## Endogenous peptides in human recurrent glioblastoma 5-ALA-negative periphery surgical aspirate fluid (<10 kDa fraction)

Ultrasonic aspirator (CUSA) fluid was collected from the non-fluorescent (5-ALA negative) tissue surrounding recurrent glioblastomas, the zone that defines the surgical margin, and pooled across patients. The sub-10 kDa filtrate was analysed without enzymatic digestion, so each entry is a precursor protein of naturally occurring peptides or small fragments.

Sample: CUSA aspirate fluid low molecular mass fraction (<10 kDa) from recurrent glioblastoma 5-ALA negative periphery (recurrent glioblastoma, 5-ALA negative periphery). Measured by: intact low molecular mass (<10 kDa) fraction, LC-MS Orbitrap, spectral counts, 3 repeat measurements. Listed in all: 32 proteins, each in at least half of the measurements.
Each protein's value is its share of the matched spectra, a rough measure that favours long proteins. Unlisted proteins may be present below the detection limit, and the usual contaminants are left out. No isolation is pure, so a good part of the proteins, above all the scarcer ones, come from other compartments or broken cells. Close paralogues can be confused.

- HBB – Hemoglobin subunit beta — 38%
- MBP – Myelin basic protein — 18%
- H1-4 – Histone H1.4 — 8.2%
- GFAP – Glial fibrillary acidic protein — 6.3%
- HBA1 – Hemoglobin subunit alpha — 3.9%
- FGA – Fibrinogen alpha chain — 3.8%
- VIM – Vimentin — 2.3%
- TMSB4X – Thymosin beta-4 — 2%
- ACTB – Actin, cytoplasmic 1 — 1.4%
- TUBA1A – Tubulin alpha-1A chain — 1.4%
- NRGN – Neurogranin — 1.3%
- DPYSL2 – Dihydropyrimidinase-related protein 2 — 1%
- TTR – Transthyretin — 0.94%
- TUBB – Tubulin beta chain — 0.83%
- HMGN2 – Non-histone chromosomal protein HMG-17 — 0.75%
- GYPA – Glycophorin-A — 0.75%
- NEFM – Neurofilament medium polypeptide — 0.74%
- H1-2 – Histone H1.2 — 0.55%
- GYPC – Glycophorin-C — 0.47%
- H1-3 – Histone H1.3 — 0.46%
- SPP1 – Osteopontin — 0.38%
- SLC2A1 – Solute carrier family 2, facilitated glucose transporter member 1 — 0.38%
- BLVRB – Flavin reductase (NADPH) — 0.37%
- ANXA1 – Annexin A1 — 0.37%
- MIF – Macrophage migration inhibitory factor — 0.37%
- HMGN3 – High mobility group nucleosome-binding domain-containing protein 3 — 0.28%
- APOA1 – Apolipoprotein A-I — 0.28%
- H4C1 – Histone H4 — 0.28%
- AQP4 – Aquaporin-4 — 0.28%
- GLUL – Glutamine synthetase — 0.28%
- STMN1 – Stathmin — 0.28%
- GAPDH – Glyceraldehyde-3-phosphate dehydrogenase — 0.28%

Myelin basic protein is the second-ranked precursor after hemoglobin beta, and neurofilament medium chain and neurogranin are detected, consistent with aspirate drawn from white matter and neurons around the tumor. Hemoglobin and glycophorin peptides reflect blood in the aspirate. The values are each protein's percentage share of the sample's spectral counts, not absolute amounts. The three replicates are technical repeats of a single pool made from a few patients, so they do not represent independent individuals.